== DNAJC17 (DnaJ heat shock protein family (Hsp40) member C17) in Sus scrofa ==

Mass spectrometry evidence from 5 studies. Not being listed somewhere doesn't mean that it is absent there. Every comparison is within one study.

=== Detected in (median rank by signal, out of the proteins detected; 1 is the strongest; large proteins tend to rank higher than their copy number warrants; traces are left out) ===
- granulosa cells	#2200 of 4300 (1 study)
- pancreatic ductal organoids	#3300 of 8300 (1 study)
- lung	#3200 of 4600 (1 study)
- pancreas	#4100 of 6900 (1 study)

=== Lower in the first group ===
- 6 months vs 0 months old, large-body Lijiang pigs [longissimus dorsi muscle of large-body Lijiang pigs]: 2× (n=3)